# Synapsin-3 (Syn3), Mus musculus

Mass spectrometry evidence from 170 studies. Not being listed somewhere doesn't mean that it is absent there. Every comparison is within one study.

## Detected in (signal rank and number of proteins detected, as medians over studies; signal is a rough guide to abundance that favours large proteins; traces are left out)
primary neurons [#400 of 9200 (1 study)]
thalamus [#830 of 8800 (1 study)]
brainstem [#760 of 5000 (2 studies, 500 to 1000)]
nucleus accumbens [#720 of 3600 (2 studies, 310 to 1100)]
spinal cord [#960 of 3400 (4 studies, 840 to 1300)]
mixed forebrain culture [#1000 of 3300 (1 study)]
RAW264.7 cells (Mus musculus with Streptococcus suis) [#980 of 2800 (1 study)]
cortical neurons [#1400 of 5200 (8 studies, middle half 1100 to 2400)]
brain [#1300 of 4700 (44 studies, middle half 1100 to 1600)]
cortex [#1300 of 4200 (3 studies, 580 to 1600)]
olfactory bulb [#1300 of 3600 (3 studies, 400 to 2300)]
prefrontal cortex [#1600 of 5600 (4 studies, 1100 to 2500)]
cerebral cortex [#1500 of 4500 (15 studies, middle half 1200 to 1900)]
hypothalamus [#1600 of 5000 (6 studies, 1100 to 3400)]
forebrain [#1600 of 4700 (2 studies, 860 to 2300)]
ventral tegmental area [#1300 of 3200 (1 study)]
striatum [#1800 of 5400 (8 studies, middle half 1100 to 1900)]
frontal cortex [#1800 of 5400 (2 studies, 1300 to 2200)]
dentate gyrus [#1500 of 3800 (2 studies, 840 to 2200)]
corpus callosum [#1800 of 5100 (2 studies, 1400 to 2100)]
midbrain [#1800 of 5100 (1 study)]
hippocampal neurons [#2200 of 8000 (1 study)]
medial prefrontal cortex [#1200 of 2400 (1 study)]
cortico-hippocampal neurons [#1600 of 3800 (1 study)]
Purkinje cells [#1300 of 2600 (1 study)]
hippocampus [#1700 of 4500 (37 studies, middle half 1400 to 2000)]
cerebellum [#1900 of 5500 (9 studies, middle half 1200 to 2200)]
cultured hippocampal neurons [#2000 of 4400 (1 study)]
motor cortex [#1400 of 2100 (1 study)]
cortical neurons (Mus musculus with West Nile virus) [#2300 of 4800 (1 study)]
retina [#2800 of 5400 (6 studies, 1800 to 3600)]
hippocampal CA pyramidal cell layer [#2600 of 3800 (1 study)]
neural retina [#3500 of 6200 (2 studies, 3300 to 3600)]
kidney [#5100 of 11000 (1 study)]
embryonic cerebral cortex [#4000 of 6200 (2 studies, 3700 to 4300)]
embryo head [#4900 of 7400 (1 study)]
hippocampal graft (Homo sapiens with Mus musculus) [#5300 of 7600 (1 study)]

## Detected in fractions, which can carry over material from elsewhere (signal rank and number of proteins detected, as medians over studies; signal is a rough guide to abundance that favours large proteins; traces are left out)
striatum, synaptosomes [#420 of 7800 (1 study)]
cerebral cortex, synaptoneurosomes [#670 of 8600 (1 study)]
cortical neuron neurites, neurites [#580 of 4500 (1 study)]
striatum, synaptic membranes [#760 of 3000 (1 study)]
brain, synaptic vesicles [#850 of 3100 (1 study)]
cerebral cortex, synaptosomes [#1200 of 6400 (2 studies, 1100 to 1300)]
synaptosomes [#860 of 3000 (1 study)]
brain, membranes [#1100 of 3900 (3 studies, 1100 to 1200)]
inferior colliculus, synaptosome-enriched P2 fraction [#1300 of 4700 (1 study)]
hippocampus, synaptosomes [#1400 of 5000 (3 studies, 1200 to 1900)]
cortical neuron soma, soma [#1500 of 5800 (1 study)]
cerebral cortex, cytosol [#2400 of 8200 (1 study)]

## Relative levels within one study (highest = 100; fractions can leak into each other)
brain 100, kidney 16, liver 12
brain 100, liver 23, kidney 16
brain 100, large intestine 12, stomach 9
dorsal spinal cord 100, dorsal root ganglion 11

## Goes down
Compound 27 Elovl1 inhibitor (5 days) vs vehicle, in cytoplasmic fraction of bone marrow cells from INR leukemic mice co-cultured with bone marrow endothelial cells: 2.9-fold (n=3)
Compound 27 Elovl1 inhibitor (7 days) vs vehicle, in membrane fraction of bone marrow cells from INR leukemic mice co-cultured with bone marrow endothelial cells: 5.6-fold (n=3)
heterozygous Chchd10 mutant knock-in vs wild type, in heart tissue of mice: 1.3-fold (n=4)
Oat knockout vs heterozygous, in retina of Oat mutant mouse line: 1.6-fold (n=4)

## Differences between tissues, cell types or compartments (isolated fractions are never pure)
isolated brain endothelial cells vs full brain tissue, in Mus musculus: quantified only in Full brain (n=4)
cerebellum vs hippocampus, males, in Mus musculus synaptic membranes: 1.8-fold lower (n=4)
dorsal spinal cord vs dorsal root ganglia, in Mus musculus: 7.6-fold higher (n=6)
hippocampus vs cerebral cortex, in Mus musculus: 1.7-fold lower (n=16)
kidney vs brain, in Mus musculus: 6.4-fold lower (n=2)
liver vs brain, in Mus musculus: 8.5-fold lower (n=2)
liver vs brain, in Mus musculus: 4.5-fold lower (n=2)

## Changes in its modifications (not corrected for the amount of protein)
S461 phosphorylation (Q8JZP2): TrkC D240A;D242A knock-in vs wild type, in cortex of 4-6 week-old mice: 1.5-fold lower (n=4)
S480 phosphorylation (Q8JZP2): P301S (PS19) tauopathy model vs wild type, in brain (anterior left hemisphere) of mice: 2.2-fold higher (n=4)
S483 phosphorylation (Q8JZP2): P301S (PS19) tauopathy model vs wild type, in brain (anterior left hemisphere) of mice: 2.4-fold higher (n=4)
S490 phosphorylation (Q8JZP2): pilocarpine-induced status epilepticus vs mock treatment, both 4 h after, diazepam given to both, in hippocampus of adult male C57BL/6N mice: 1.3-fold lower (n=4)
S493 phosphorylation (Q8JZP2): pilocarpine-induced status epilepticus vs mock treatment, both 4 h after, diazepam given to both, in hippocampus of adult male C57BL/6N mice: 1.4-fold lower (n=4)
S494 phosphorylation (Q8JZP2): pilocarpine-induced status epilepticus vs mock treatment, both 4 h after, diazepam given to both, in hippocampus of adult male C57BL/6N mice: 1.4-fold lower (n=4)
S519 phosphorylation (Q8JZP2): high KCl (56 mM, 5 min) vs low KCl (5.6 mM, 5 min), in cultured hippocampal neurons from mouse embryos (DIV21): 2.1-fold higher (n=4)
S540 phosphorylation (Q8JZP2): P301S (PS19) tauopathy model vs wild type, in brain (anterior left hemisphere) of mice: 1.7-fold higher (n=4)